== Gatm (Glycine amidinotransferase, mitochondrial) in Rattus norvegicus ==

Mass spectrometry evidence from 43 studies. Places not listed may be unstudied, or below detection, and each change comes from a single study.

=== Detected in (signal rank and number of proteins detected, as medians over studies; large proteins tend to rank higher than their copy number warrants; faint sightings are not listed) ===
- kidney tubules	#21 of 5900 (1 study)
- glomerulus	#26 of 6200 (1 study)
- kidney	#78 of 4000 (6 studies, 22 to 89)
- Sertoli cells	#310 of 4400 (1 study)
- oligodendrocyte precursor cells	#470 of 3400 (1 study)
- heart primordium	#720 of 7200 (1 study)
- C6 cells	#250 of 770 (1 study)
- primitive heart tube	#1000 of 7100 (1 study)
- INS-1E cells	#1200 of 6300 (2 studies, 1100 to 1300)
- cardiomyocytes	#1300 of 5500 (1 study)
- INS-1 832/13 cells	#1000 of 3200 (1 study)
- atrial cardiomyocytes	#1300 of 4400 (1 study)
- ovary	#1000 of 2400 (1 study)
- spinal cord	#1700 of 5500 (4 studies, 590 to 4000)
- astrocytes	#1400 of 3700 (1 study)
- right ventricle	#1800 of 5300 (1 study)
- spermatocytes	#1800 of 4300 (1 study)
- cortical neurons	#1800 of 4700 (1 study)
- R28 cells	#1900 of 4200 (1 study)
- frontal cortex	#2200 of 5800 (2 studies, 1800 to 2700)
- testis	#1600 of 2900 (3 studies, 1400 to 2100)
- spleen	#1600 of 2600 (1 study)
- trigeminal ganglion	#2200 of 4800 (1 study)
- liver	#2300 of 4600 (3 studies, 2100 to 3900)
- neurointermediate lobe of pituitary	#3000 of 7300 (2 studies, 2900 to 3200)
- cerebellar white matter	#2500 of 4900 (1 study)
- hippocampus	#3300 of 8500 (2 studies, 2400 to 4300)
- brain	#2800 of 5700 (2 studies, 1100 to 4500)
- lateral septum	#2300 of 3800 (1 study)
- lung	#2800 of 5100 (3 studies, 1700 to 3200)
- medial amygdala	#3000 of 4500 (1 study)
- cerebellum molecular layer	#3200 of 5100 (1 study)
- left ventricle	#3300 of 5400 (1 study)
- right atrium	#3800 of 5700 (1 study)
- left atrium	#3800 of 5600 (1 study)

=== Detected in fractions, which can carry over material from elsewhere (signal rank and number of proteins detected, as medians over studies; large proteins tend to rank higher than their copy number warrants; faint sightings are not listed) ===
- outer renal cortex, depleted of abundant proteins	#10 of 1500 (1 study)
- juxtamedullary renal cortex, depleted of abundant proteins	#19 of 1500 (1 study)
- kidney, mitochondria	#52 of 810 (1 study)
- INS-1E cells, membranes	#750 of 9300 (1 study)

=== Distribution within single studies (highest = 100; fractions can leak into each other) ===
- kidney 100, testis 2, spleen 1, lung 1, down to brain 1
- kidney 100, testis 2, lung 1
- fractions of INS-1E cells: membranes 100, whole 52, nucleus 18, cytoplasm 2

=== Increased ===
- hearts of young Sprague-Dawley rats, males and females pooled; doxorubicin vs saline: 2.2x (n=6)
- hippocampus of young (1.5-month-old) male rats; NHE6 knockout vs wild type: 1.4x (n=7)
- rat primary oligodendrocyte precursor cells differentiated into oligodendrocytes in culture for 72 h after siRNA electroporation; Fbxw7 siRNA knockdown vs non-targeting control siRNA: 1.3x (n=5)
- spinal cord of adult Sprague-Dawley rats; cryoapplication spinal cord injury site vs intact (15 h): 1.6x (n=2)

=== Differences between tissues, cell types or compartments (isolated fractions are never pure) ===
- Rattus norvegicus; C6 glioma cells vs astrocytes: quantified only in C6 glioma (n=11)
- Rattus norvegicus INS-1E cells; cytoplasm vs total lysate: 32x lower (n=3)
- Rattus norvegicus INS-1E cells; membrane fraction vs total lysate: 1.5x higher (n=3)
- Rattus norvegicus INS-1E cells; nucleus vs total lysate: 2.9x lower (n=3)
- Rattus norvegicus; kidney vs lung: 84x higher (n=8, technical repeats)
- Rattus norvegicus; kidney vs liver: quantified only in kidney (n=3)
- Rattus norvegicus; tubules vs glomeruli, after ex vivo perifusion: 2.2x higher (n=3)
- Rattus norvegicus; lung vs kidney: 84x lower (n=4)
- Rattus norvegicus; testis vs kidney: 49x lower (n=4)